## Proteome of control mouse C3H10T1/2 mesenchymal cells (rows 1–433 of 6942)

C3H10T1/2 is a mouse embryonic mesenchymal cell line that can be driven toward adipocyte, bone or cartilage fates. It is used here as a model for brown fat precursor cells. These are the control cells, carrying a non-targeting shRNA, from a study on the lipogenic enzyme ATP-citrate lyase (ACLY) and copper handling in brown adipose tissue. Whole-cell lysates were measured by label-free data-independent acquisition mass spectrometry.

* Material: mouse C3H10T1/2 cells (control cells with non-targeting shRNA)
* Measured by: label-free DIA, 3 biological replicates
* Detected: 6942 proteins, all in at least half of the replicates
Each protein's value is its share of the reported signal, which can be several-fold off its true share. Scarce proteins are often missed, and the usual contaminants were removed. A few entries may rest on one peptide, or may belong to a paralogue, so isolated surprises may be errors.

rank,gene,name,abundance (%)
1,H4c1,Histone H4,7
2,Actb/Actg1,"Actin, cytoplasmic 1",2.9
3,Acta2/Actg2/Actc1/…,"Actin, aortic smooth muscle",1.2
4,Ppia,Peptidyl-prolyl cis-trans isomerase A,1.2
5,H1-2/H1-3,Histone H1.2,1.1
6,Hsp90aa1/Hsp90ab1,Heat shock protein HSP 90-alpha,1.1
7,Hspa1l/Hspa2/Hspa1b/…,Heat shock 70 kDa protein 1-like,1.1
8,Cfl1/Cfl2,Cofilin-1,0.98
9,Eef1a1,Elongation factor 1-alpha 1,0.98
10,Tubb4b/Tubb5/Tubb4a,Tubulin beta-4B chain,0.94
11,Pfn1,Profilin-1,0.77
12,Pkm,Pyruvate kinase PKM,0.75
13,Pgk1,Phosphoglycerate kinase 1,0.7
14,Gapdh,Glyceraldehyde-3-phosphate dehydrogenase,0.69
15,H1-4,Histone H1.4,0.65
16,Txn,Thioredoxin,0.63
17,Anxa1,Annexin A1,0.52
18,Tuba1b/Tuba4a/Tuba1a/…,Tubulin alpha-1B chain,0.51
19,Rplp2,Large ribosomal subunit protein P2,0.5
20,Ldha,L-lactate dehydrogenase A chain,0.49
21,Prdx1,Peroxiredoxin-1,0.49
22,Nme1,Nucleoside diphosphate kinase A,0.46
23,Hsp90b1,Endoplasmin,0.45
24,Anxa2,Annexin A2,0.43
25,H2ac4/H2ac6/H2ac7/…,Histone H2A type 1-B,0.42
26,Eef2,Elongation factor 2,0.42
27,Eef1d,Elongation factor 1-delta,0.39
28,Tubb5,Tubulin beta-5 chain,0.38
29,Rps18,Small ribosomal subunit protein uS13,0.35
30,Atp5f1a,"ATP synthase F(1) complex subunit alpha, mitochondrial",0.35
31,Calr,Calreticulin,0.35
32,Lmna,Prelamin-A/C,0.34
33,Eno1,Alpha-enolase,0.34
34,Arhgdia,Rho GDP-dissociation inhibitor 1,0.34
35,Rpl6,Large ribosomal subunit protein eL6,0.34
36,Ezr/Msn/Rdx,Ezrin,0.33
37,Hnrnpa2b1,Heterogeneous nuclear ribonucleoproteins A2/B1,0.33
38,Rps6,Small ribosomal subunit protein eS6,0.33
39,Rpl18,Large ribosomal subunit protein eL18,0.32
40,Myl12b,Myosin regulatory light chain 12B,0.31
41,Rpl7,Large ribosomal subunit protein uL30,0.31
42,Rps25,Small ribosomal subunit protein eS25,0.31
43,Rps9,Small ribosomal subunit protein uS4,0.3
44,Myh9,Myosin-9,0.3
45,Rps16,Small ribosomal subunit protein uS9,0.3
46,H1-5,Histone H1.5,0.3
47,Gsto1,Glutathione S-transferase omega-1,0.3
48,Ran,GTP-binding nuclear protein Ran,0.29
49,Eef1b,Elongation factor 1-beta,0.28
50,Tpm4,Tropomyosin alpha-4 chain,0.28
51,Actn4,Alpha-actinin-4,0.28
52,Rpl4,Large ribosomal subunit protein uL4,0.27
53,Ncl,Nucleolin,0.27
54,Eef1g,Elongation factor 1-gamma,0.26
55,Rpl22/Rpl22l1,Large ribosomal subunit protein eL22,0.25
56,Rhob/Rhoc/Rhoa,Rho-related GTP-binding protein RhoB,0.25
57,Rpl27a,Large ribosomal subunit protein uL15,0.25
58,Tpm1,Tropomyosin alpha-1 chain,0.25
59,Hnrnpa1,Heterogeneous nuclear ribonucleoprotein A1,0.25
60,Rpl26,Large ribosomal subunit protein uL24,0.24
61,Rpl12,Large ribosomal subunit protein uL11,0.24
62,Myl6,Myosin light polypeptide 6,0.24
63,Aldoa,Fructose-bisphosphate aldolase A,0.24
64,Hnrnpa3,Heterogeneous nuclear ribonucleoprotein A3,0.24
65,Anxa5,Annexin A5,0.23
66,Rpl9,Large ribosomal subunit protein uL6,0.22
67,Atp5f1b,"ATP synthase F(1) complex catalytic subunit beta, mitochondrial",0.22
68,Flnb,Filamin-B,0.22
69,Flna,Filamin-A,0.21
70,Ywhaz,14-3-3 protein zeta/delta,0.21
71,Eif4a1,Eukaryotic initiation factor 4A-I,0.21
72,Rpl11,Large ribosomal subunit protein uL5,0.21
73,Rpl36,Large ribosomal subunit protein eL36,0.21
74,Pabpc1,Polyadenylate-binding protein 1,0.21
75,Arf1/Arf3,ADP-ribosylation factor 1,0.21
76,Pgam2/Pgam1,Phosphoglycerate mutase 2,0.2
77,Rps3,Small ribosomal subunit protein uS3,0.2
78,Rab1a/Rab1b,Ras-related protein Rab-1A,0.2
79,Ddx5,Probable ATP-dependent RNA helicase DDX5,0.2
80,Dstn,Destrin,0.2
81,Srsf3,Serine/arginine-rich splicing factor 3,0.2
82,Rpl13,Large ribosomal subunit protein eL13,0.19
83,Mdh2,"Malate dehydrogenase, mitochondrial",0.19
84,Myl9,Myosin regulatory light polypeptide 9,0.19
85,Pa2g4,Proliferation-associated protein 2G4,0.19
86,Tpm3,Tropomyosin alpha-3 chain,0.18
87,Hspa9,"Stress-70 protein, mitochondrial",0.18
88,Lrrc59,Leucine-rich repeat-containing protein 59,0.18
89,Pdia3,Protein disulfide-isomerase A3,0.18
90,Rpsa,Small ribosomal subunit protein uS2,0.18
91,Phgdh,D-3-phosphoglycerate dehydrogenase,0.18
92,Serpinb6,Serpin B6,0.18
93,Rack1,Small ribosomal subunit protein RACK1,0.18
94,Isg15,Ubiquitin-like protein ISG15,0.18
95,Rps8,Small ribosomal subunit protein eS8,0.17
96,Cltc,Clathrin heavy chain 1,0.17
97,Npm1,Nucleophosmin,0.17
98,Rpl10,Large ribosomal subunit protein uL16,0.17
99,Rps15a,Small ribosomal subunit protein uS8,0.17
100,Rpl17,Large ribosomal subunit protein uL22,0.16
101,Tagln2,Transgelin-2,0.16
102,Lgals3,Galectin-3,0.16
103,Rpl10a,Large ribosomal subunit protein uL1,0.15
104,Rplp0,Large ribosomal subunit protein uL10,0.15
105,Cstb,Cystatin-B,0.15
106,Esd,S-formylglutathione hydrolase,0.15
107,Rpl7a,Large ribosomal subunit protein eL8,0.15
108,Clic1,Chloride intracellular channel protein 1,0.15
109,Tpt1,Translationally-controlled tumor protein,0.15
110,Rpl30,Large ribosomal subunit protein eL30,0.15
111,St13,Hsc70-interacting protein,0.14
112,Fscn1,Fascin,0.14
113,Rps13,Small ribosomal subunit protein uS15,0.14
114,Rpl21,Large ribosomal subunit protein eL21,0.14
115,Pcbp1,Poly(rC)-binding protein 1,0.14
116,P4hb,Protein disulfide-isomerase,0.14
117,Hspe1,"10 kDa heat shock protein, mitochondrial",0.14
118,Anxa3,Annexin A3,0.14
119,Hspd1,"60 kDa heat shock protein, mitochondrial",0.14
120,Vcp,Transitional endoplasmic reticulum ATPase,0.14
121,Tpi1,Triosephosphate isomerase,0.13
122,Hint1,Adenosine 5'-monophosphoramidase HINT1,0.13
123,Hspa5,Endoplasmic reticulum chaperone BiP,0.13
124,Rps12,Small ribosomal subunit protein eS12,0.13
125,Sri,Sorcin,0.13
126,Gstp1/Gstp2,Glutathione S-transferase P 1,0.13
127,Mtap,S-methyl-5'-thioadenosine phosphorylase,0.13
128,Ywhab,14-3-3 protein beta/alpha,0.13
129,Aldh2/Aldh1a2,"Aldehyde dehydrogenase, mitochondrial",0.13
130,Rpl5,Large ribosomal subunit protein uL18,0.13
131,Rps4x,Small ribosomal subunit protein eS4,0.13
132,Rps19,Small ribosomal subunit protein eS19,0.13
133,Rps10,Small ribosomal subunit protein eS10,0.13
134,Vdac2,Non-selective voltage-gated ion channel VDAC2,0.12
135,Wdr1,WD repeat-containing protein 1,0.12
136,Ywhae,14-3-3 protein epsilon,0.12
137,Rpl18a,Large ribosomal subunit protein eL20,0.12
138,Plec,Plectin,0.12
139,Cct8,T-complex protein 1 subunit theta,0.12
140,Ahcy,Adenosylhomocysteinase,0.12
141,Pcbp2/Pcbp3,Poly(rC)-binding protein 2,0.12
142,Ddx39a,ATP-dependent RNA helicase DDX39A,0.12
143,Lgals1,Galectin-1,0.12
144,Canx,Calnexin,0.12
145,Fbl,rRNA 2'-O-methyltransferase fibrillarin,0.12
146,Rtn4,Reticulon-4,0.12
147,Rps2,Small ribosomal subunit protein uS5,0.12
148,Stip1,Stress-induced-phosphoprotein 1,0.12
149,Hnrnpk,Heterogeneous nuclear ribonucleoprotein K,0.11
150,Pdia6,Protein disulfide-isomerase A6,0.11
151,Set,Protein SET,0.11
152,Iars1,"Isoleucine--tRNA ligase, cytoplasmic",0.11
153,Ubb/Rps27a/Uba52/…,Polyubiquitin-B,0.11
154,Rpl13a,Large ribosomal subunit protein uL13,0.11
155,Cct3,T-complex protein 1 subunit gamma,0.11
156,Shmt2,"Serine hydroxymethyltransferase, mitochondrial",0.11
157,Acot7,Cytosolic acyl coenzyme A thioester hydrolase,0.11
158,Ptms,Parathymosin,0.11
159,Tcp1,T-complex protein 1 subunit alpha,0.11
160,Pgrmc2,Membrane-associated progesterone receptor component 2,0.11
161,Fabp5,Fatty acid-binding protein 5,0.11
162,Gdi2,Rab GDP dissociation inhibitor beta,0.11
163,Hnrnpab,Heterogeneous nuclear ribonucleoprotein A/B,0.11
164,Ywhaq,14-3-3 protein theta,0.1
165,Rpl35,Large ribosomal subunit protein uL29,0.1
166,S100a4,Protein S100-A4,0.1
167,Actn1,Alpha-actinin-1,0.1
168,Rpl38,Large ribosomal subunit protein eL38,0.1
169,Arpc4,Actin-related protein 2/3 complex subunit 4,0.1
170,Eif5a,Eukaryotic translation initiation factor 5A-1,0.1
171,Prdx6,Peroxiredoxin-6,0.099
172,Slc25a4/Slc25a5,ADP/ATP translocase 1,0.099
173,Gna13,Guanine nucleotide-binding protein subunit alpha-13,0.099
174,Psmc1,26S proteasome regulatory subunit 4,0.097
175,Ugdh,UDP-glucose 6-dehydrogenase,0.096
176,Ifitm2/Ifitm3,Interferon-induced transmembrane protein 2,0.096
177,Rpl14,Large ribosomal subunit protein eL14,0.096
178,Rab7a,Ras-related protein Rab-7a,0.095
179,Rps23,Small ribosomal subunit protein uS12,0.095
180,Srsf1,Serine/arginine-rich splicing factor 1,0.095
181,Ywhag,14-3-3 protein gamma,0.095
182,Psat1,Phosphoserine aminotransferase,0.095
183,Rps20,Small ribosomal subunit protein uS10,0.094
184,Hnrnpc,Heterogeneous nuclear ribonucleoproteins C1/C2,0.093
185,Hnrnpd,Heterogeneous nuclear ribonucleoprotein D0,0.092
186,Rpl24,Large ribosomal subunit protein eL24,0.092
187,Txnrd1,"Thioredoxin reductase 1, cytoplasmic",0.091
188,Vcl,Vinculin,0.09
189,Atic,Bifunctional purine biosynthesis protein ATIC,0.088
190,Kpnb1,Importin subunit beta-1,0.088
191,Cct6a,T-complex protein 1 subunit zeta,0.086
192,Lcp1/Pls3,Plastin-2,0.085
193,Cnn3,Calponin-3,0.085
194,Abracl,Costars family protein ABRACL,0.084
195,Serpinh1,Serpin H1,0.083
196,Tpm2,Tropomyosin beta chain,0.083
197,Rap1a/Rap1b,Ras-related protein Rap-1A,0.082
198,Rpl34,Large ribosomal subunit protein eL34,0.082
199,Mki67,Proliferation marker protein Ki-67,0.082
200,Snrpe,Small nuclear ribonucleoprotein E,0.081
201,S100a10,Protein S100-A10,0.08
202,D1Pas1/Ddx3y/Ddx3x,Putative ATP-dependent RNA helicase Pl10,0.08
203,Vdac1,Non-selective voltage-gated ion channel VDAC1,0.08
204,Cyb5r3,NADH-cytochrome b5 reductase 3,0.079
205,Cct2,T-complex protein 1 subunit beta,0.079
206,Mdh1,"Malate dehydrogenase, cytoplasmic",0.079
207,Cct7,T-complex protein 1 subunit eta,0.079
208,Phb1,Prohibitin 1,0.078
209,Uba1y/Uba1,Ubiquitin-like modifier-activating enzyme 1 Y,0.078
210,Actr2,Actin-related protein 2,0.078
211,Ranbp1,Ran-specific GTPase-activating protein,0.077
212,Kars1,Lysine--tRNA ligase,0.077
213,Elavl1,ELAV-like protein 1,0.077
214,Eif4a2,Eukaryotic initiation factor 4A-II,0.076
215,Mif,Macrophage migration inhibitory factor,0.075
216,Rps28,Small ribosomal subunit protein eS28,0.074
217,Otub1,Ubiquitin thioesterase OTUB1,0.074
218,Ppib,Peptidyl-prolyl cis-trans isomerase B,0.073
219,Psme2/Psme1,Proteasome activator complex subunit 2,0.072
220,Hnrnpu,Heterogeneous nuclear ribonucleoprotein U,0.072
221,Arpc3,Actin-related protein 2/3 complex subunit 3,0.072
222,Atp5mf,"ATP synthase F(0) complex subunit f, mitochondrial",0.071
223,Calu,Calumenin,0.071
224,Gsn,Gelsolin,0.071
225,Ptges3,Prostaglandin E synthase 3,0.07
226,Actr3,Actin-related protein 3,0.07
227,Tbca,Tubulin-specific chaperone A,0.069
228,Anxa6,Annexin A6,0.068
229,Dpysl2,Dihydropyrimidinase-related protein 2,0.068
230,Sfpq,"Splicing factor, proline- and glutamine-rich",0.068
231,Aprt,Adenine phosphoribosyltransferase,0.067
232,Glud1,"Glutamate dehydrogenase 1, mitochondrial",0.067
233,Ube2v1/Ube2v2,Ubiquitin-conjugating enzyme E2 variant 1,0.067
234,Snrpd3,Small nuclear ribonucleoprotein Sm D3,0.066
235,Inpp1,Inositol polyphosphate 1-phosphatase,0.066
236,Tars1,"Threonine--tRNA ligase 1, cytoplasmic",0.066
237,Pttg1ip,Pituitary tumor-transforming gene 1 protein-interacting protein,0.066
238,Cct4,T-complex protein 1 subunit delta,0.066
239,Fkbp4,Peptidyl-prolyl cis-trans isomerase FKBP4,0.066
240,Ephx1,Epoxide hydrolase 1,0.065
241,Aco2,"Aconitate hydratase, mitochondrial",0.065
242,Fkbp2,Peptidyl-prolyl cis-trans isomerase FKBP2,0.065
243,Pgd,"6-phosphogluconate dehydrogenase, decarboxylating",0.065
244,Ppp2r1a,Serine/threonine-protein phosphatase 2A 65 kDa regulatory subunit A alpha isoform,0.064
245,Eif2s1,Eukaryotic translation initiation factor 2 subunit 1,0.064
246,G6pdx,Glucose-6-phosphate 1-dehydrogenase X,0.064
247,Aldh3a1,"Aldehyde dehydrogenase, dimeric NADP-preferring",0.064
248,Glo1,Lactoylglutathione lyase,0.063
249,Ptbp1,Polypyrimidine tract-binding protein 1,0.063
250,Hspa4,Heat shock 70 kDa protein 4,0.063
251,Gpi,Glucose-6-phosphate isomerase,0.063
252,Snrpd2,Small nuclear ribonucleoprotein Sm D2,0.062
253,Capzb,F-actin-capping protein subunit beta,0.062
254,Cct5,T-complex protein 1 subunit epsilon,0.062
255,Paics,Bifunctional phosphoribosylaminoimidazole carboxylase/phosphoribosylaminoimidazole succinocarboxamide synthetase,0.061
256,Ap2s1,AP-2 complex subunit sigma,0.061
257,Nnt,"NAD(P) transhydrogenase, mitochondrial",0.061
258,Iqgap1,Ras GTPase-activating-like protein IQGAP1,0.061
259,Phb2,Prohibitin-2,0.061
260,Tln1,Talin-1,0.06
261,Gstm2/Gstm4,Glutathione S-transferase Mu 2,0.06
262,Kpna2,Importin subunit alpha-1,0.059
263,Rars1,"Arginine--tRNA ligase, cytoplasmic",0.059
264,Ipo5,Importin-5,0.059
265,Clic4,Chloride intracellular channel protein 4,0.058
266,Psmd14,26S proteasome non-ATPase regulatory subunit 14,0.058
267,Prdx2,Peroxiredoxin-2,0.058
268,Acp1,Low molecular weight phosphotyrosine protein phosphatase,0.057
269,Sec61b,Protein transport protein Sec61 subunit beta,0.057
270,Rpl37a,Large ribosomal subunit protein eL43,0.056
271,Hdgf,Hepatoma-derived growth factor,0.056
272,H2az1/H2az2,Histone H2A.Z,0.056
273,Hnrnpm,Heterogeneous nuclear ribonucleoprotein M,0.056
274,Atp1a1,Sodium/potassium-transporting ATPase subunit alpha-1,0.055
275,Etf1,Eukaryotic peptide chain release factor subunit 1,0.055
276,Psma4,Proteasome subunit alpha type-4,0.055
277,Capg,Macrophage-capping protein,0.054
278,Psma6,Proteasome subunit alpha type-6,0.054
279,Rps21,Small ribosomal subunit protein eS21,0.054
280,Gnb1/Gnb2/Gnb3,Guanine nucleotide-binding protein G(I)/G(S)/G(T) subunit beta-1,0.054
281,Ppp1ca/Ppp1cb/Ppp1cc,Serine/threonine-protein phosphatase PP1-alpha catalytic subunit,0.054
282,Eif4g1,Eukaryotic translation initiation factor 4 gamma 1,0.053
283,Rab11b/Rab11a,Ras-related protein Rab-11B,0.053
284,Rps17,Small ribosomal subunit protein eS17,0.053
285,Psmc4,26S proteasome regulatory subunit 6B,0.053
286,Eif2s2,Eukaryotic translation initiation factor 2 subunit 2,0.053
287,Smurf1,E3 ubiquitin-protein ligase SMURF1,0.053
288,Hnrnpl,Heterogeneous nuclear ribonucleoprotein L,0.052
289,Acly,ATP-citrate synthase,0.052
290,Gsta4,Glutathione S-transferase A4,0.052
291,Snu13,NHP2-like protein 1,0.052
292,Ybx3,Y-box-binding protein 3,0.052
293,Rpl8,Large ribosomal subunit protein uL2,0.052
294,Hmga2,High mobility group protein HMGI-C,0.052
295,Maoa,Amine oxidase [flavin-containing] A,0.052
296,Rab2a/Rab2b,Ras-related protein Rab-2A,0.052
297,Anxa4,Annexin A4,0.051
298,Tardbp,TAR DNA-binding protein 43,0.051
299,Aqp1,Aquaporin-1,0.051
300,Tmpo,"Lamina-associated polypeptide 2, isoforms beta/delta/epsilon/gamma",0.051
301,Slc25a3,Solute carrier family 25 member 3,0.051
302,Sh3bgrl,Adapter Sh3bgrl,0.051
303,Sar1a/Sar1b,Small COPII coat GTPase SAR1A,0.051
304,Taldo1,Transaldolase,0.05
305,Gfus,GDP-L-fucose synthase,0.05
306,Ppa1,Inorganic pyrophosphatase,0.05
307,Rab5c/Rab5b/Rab5a,Ras-related protein Rab-5C,0.05
308,Cavin1,Caveolae-associated protein 1,0.05
309,Ube2n,Ubiquitin-conjugating enzyme E2 N,0.05
310,Ctsb,Cathepsin B,0.049
311,Khdrbs1/Khdrbs3/Khdrbs2,"KH domain-containing, RNA-binding, signal transduction-associated protein 1",0.049
312,Pnp,Purine nucleoside phosphorylase,0.049
313,Arpc2,Actin-related protein 2/3 complex subunit 2,0.049
314,Cap1/Cap2,Adenylyl cyclase-associated protein 1,0.048
315,Gars1,Glycine--tRNA ligase,0.048
316,Capn2,Calpain-2 catalytic subunit,0.047
317,Rps27/Rps27l,Small ribosomal subunit protein eS27,0.047
318,Txnl1,Thioredoxin-like protein 1,0.047
319,Hmgb2/Hmgb1,High mobility group protein B2,0.047
320,Eif3c,Eukaryotic translation initiation factor 3 subunit C,0.047
321,Pcna,Proliferating cell nuclear antigen,0.047
322,Lamp1,Lysosome-associated membrane glycoprotein 1,0.047
323,Rpl23,Large ribosomal subunit protein uL14,0.046
324,Psmb2,Proteasome subunit beta type-2,0.046
325,Cnn2,Calponin-2,0.046
326,Capza2/Capza1,F-actin-capping protein subunit alpha-2,0.046
327,Pafah1b2,Platelet-activating factor acetylhydrolase IB subunit alpha2,0.046
328,Eif3f,Eukaryotic translation initiation factor 3 subunit F,0.045
329,Elob,Elongin-B,0.045
330,Sod1,Superoxide dismutase [Cu-Zn],0.044
331,Prdx4,Peroxiredoxin-4,0.044
332,Srsf7,Serine/arginine-rich splicing factor 7,0.044
333,Mybbp1a,Myb-binding protein 1A,0.044
334,Prmt1,Protein arginine N-methyltransferase 1,0.044
335,Dlst,"Dihydrolipoyllysine-residue succinyltransferase component of 2-oxoglutarate dehydrogenase complex, mitochondrial",0.044
336,Usp5,Ubiquitin carboxyl-terminal hydrolase 5,0.044
337,Copa,Coatomer subunit alpha,0.043
338,Eif3j1/Eif3j2,Eukaryotic translation initiation factor 3 subunit J-A,0.043
339,G3bp1,Ras GTPase-activating protein-binding protein 1,0.043
340,Tubb3/Tubb6,Tubulin beta-3 chain,0.043
341,Akr1b1,Aldo-keto reductase family 1 member B1,0.043
342,Cdc37,Hsp90 co-chaperone Cdc37,0.043
343,Nop56,Nucleolar protein 56,0.042
344,Rac3/Rac1/Rac2,Ras-related C3 botulinum toxin substrate 3,0.042
345,Prdx5,"Peroxiredoxin-5, mitochondrial",0.042
346,Hdlbp,Vigilin,0.042
347,Rpn1,Dolichyl-diphosphooligosaccharide--protein glycosyltransferase subunit 1,0.042
348,Serpinb1a,Leukocyte elastase inhibitor A,0.042
349,Ckap4,Cytoskeleton-associated protein 4,0.042
350,Niban2,Protein Niban 2,0.042
351,Rps27l,Small ribosomal subunit protein eS27-like,0.042
352,Rpl15,Large ribosomal subunit protein eL15,0.041
353,Ftl1,Ferritin light chain 1,0.041
354,Got1,"Aspartate aminotransferase, cytoplasmic",0.041
355,Ssr1,Translocon-associated protein subunit alpha,0.041
356,Ddx21,Nucleolar RNA helicase 2,0.041
357,Vars1,Valine--tRNA ligase,0.041
358,Psmc5,26S proteasome regulatory subunit 8,0.041
359,Myof,Myoferlin,0.041
360,Lsm3,U6 snRNA-associated Sm-like protein LSm3,0.041
361,Arpc1b,Actin-related protein 2/3 complex subunit 1B,0.041
362,Bcap31,B-cell receptor-associated protein 31,0.041
363,Hdac2,Histone deacetylase 2,0.04
364,Hprt1,Hypoxanthine-guanine phosphoribosyltransferase,0.04
365,Ddost,Dolichyl-diphosphooligosaccharide--protein glycosyltransferase 48 kDa subunit,0.04
366,Ca13,Carbonic anhydrase 13,0.04
367,Eif3e,Eukaryotic translation initiation factor 3 subunit E,0.04
368,Srm,Spermidine synthase,0.04
369,Dut,Deoxyuridine 5'-triphosphate nucleotidohydrolase,0.04
370,Cse1l,Exportin-2,0.04
371,Capns1/Capns2,Calpain small subunit 1,0.04
372,Rps11,Small ribosomal subunit protein uS17,0.04
373,Fkbp3,Peptidyl-prolyl cis-trans isomerase FKBP3,0.04
374,Usp14,Ubiquitin carboxyl-terminal hydrolase 14,0.04
375,Cdc42,Cell division control protein 42 homolog,0.04
376,Eif3k,Eukaryotic translation initiation factor 3 subunit K,0.039
377,Rab6a/Rab6b,Ras-related protein Rab-6A,0.039
378,Hnrnph1,Heterogeneous nuclear ribonucleoprotein H,0.039
379,Mapre1,Microtubule-associated protein RP/EB family member 1,0.039
380,Stom,Stomatin,0.039
381,Cndp2,Cytosolic non-specific dipeptidase,0.039
382,Ctps1/Ctps2,CTP synthase 1,0.039
383,Pbdc1,Protein PBDC1,0.039
384,Ipo7,Importin-7,0.039
385,Fhl2,Four and a half LIM domains protein 2,0.039
386,Tmem43,Transmembrane protein 43,0.039
387,Ube2d3/Ube2d2,Ubiquitin-conjugating enzyme E2 D3,0.039
388,Etfa,"Electron transfer flavoprotein subunit alpha, mitochondrial",0.039
389,Ola1,Obg-like ATPase 1,0.039
390,Arpc5,Actin-related protein 2/3 complex subunit 5,0.038
391,Sars1,"Serine--tRNA ligase, cytoplasmic",0.038
392,Hnrnpf,Heterogeneous nuclear ribonucleoprotein F,0.038
393,Hsph1,Heat shock protein 105 kDa,0.038
394,Alad,Delta-aminolevulinic acid dehydratase,0.038
395,Rpl23a,Large ribosomal subunit protein uL23,0.038
396,Apex1,DNA repair nuclease/redox regulator APEX1,0.038
397,Eif4a3,Eukaryotic initiation factor 4A-III,0.038
398,Cfl2,Cofilin-2,0.038
399,Txndc5,Thioredoxin domain-containing protein 5,0.038
400,Fmr1,Fragile X messenger ribonucleoprotein 1,0.038
401,Nolc1,Nucleolar and coiled-body phosphoprotein 1,0.037
402,Vps26a,Vacuolar protein sorting-associated protein 26A,0.037
403,Anxa7,Annexin A7,0.037
404,Hmgb1,High mobility group protein B1,0.037
405,Eif4b,Eukaryotic translation initiation factor 4B,0.037
406,Rab33b,Ras-related protein Rab-33B,0.037
407,Lta4h,Leukotriene A-4 hydrolase,0.037
408,Nars1,"Asparagine--tRNA ligase, cytoplasmic",0.037
409,Tomm40,Mitochondrial import receptor subunit TOM40 homolog,0.037
410,Hmgcs1,"Hydroxymethylglutaryl-CoA synthase, cytoplasmic",0.037
411,Arl8b/Arl8a,ADP-ribosylation factor-like protein 8B,0.037
412,Ppp2cb/Ppp2ca,Serine/threonine-protein phosphatase 2A catalytic subunit beta isoform,0.037
413,Cs,"Citrate synthase, mitochondrial",0.037
414,Caprin1,Caprin-1,0.036
415,Vdac3,Non-selective voltage-gated ion channel VDAC3,0.036
416,Fasn,Fatty acid synthase,0.036
417,Ak1,Adenylate kinase isoenzyme 1,0.036
418,Lamp2,Lysosome-associated membrane glycoprotein 2,0.036
419,Rpl39,Large ribosomal subunit protein eL39,0.036
420,Psma1,Proteasome subunit alpha type-1,0.036
421,Psmd2,26S proteasome non-ATPase regulatory subunit 2,0.036
422,Idh2,"Isocitrate dehydrogenase [NADP], mitochondrial",0.036
423,Hk1,Hexokinase-1,0.036
424,Got2,"Aspartate aminotransferase, mitochondrial",0.035
425,Nudc,Nuclear migration protein nudC,0.035
426,Rpn2,Dolichyl-diphosphooligosaccharide--protein glycosyltransferase subunit 2,0.035
427,Pin4,Peptidyl-prolyl cis-trans isomerase NIMA-interacting 4,0.035
428,Tufm,"Elongation factor Tu, mitochondrial",0.035
429,Sumo2/Sumo3,Small ubiquitin-related modifier 2,0.035
430,Atp5po,"ATP synthase peripheral stalk subunit OSCP, mitochondrial",0.035
431,Psmc2,26S proteasome regulatory subunit 7,0.035
432,Psmb6,Proteasome subunit beta type-6,0.035
433,Psmd3,26S proteasome non-ATPase regulatory subunit 3,0.035

Histones, actins, tubulins, heat shock proteins, glycolytic enzymes such as Pkm, Pgk1, Gapdh and Ldha, and ribosomal proteins lead the list, as expected for a proliferating cultured cell line. The presence of a smooth-muscle actin group and of annexins A1 and A2 near the top fits a fibroblast-like mesenchymal phenotype.